**rpsH (Small ribosomal subunit protein uS8), Bacteroides thetaiotaomicron [Q8A490]**

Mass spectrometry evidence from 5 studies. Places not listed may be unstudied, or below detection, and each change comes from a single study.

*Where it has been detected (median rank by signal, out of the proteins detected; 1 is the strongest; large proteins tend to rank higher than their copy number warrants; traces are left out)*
cultured cells (Bacteroides thetaiotaomicron with Agathobacter rectalis); #19 of 2000 (1 study)
cultured cells; #120 of 1900 (4 studies, 19 to 460)

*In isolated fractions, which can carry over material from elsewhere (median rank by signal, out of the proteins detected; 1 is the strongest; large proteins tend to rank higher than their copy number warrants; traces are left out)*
cultured cells, membranes; #58 of 3200 (1 study)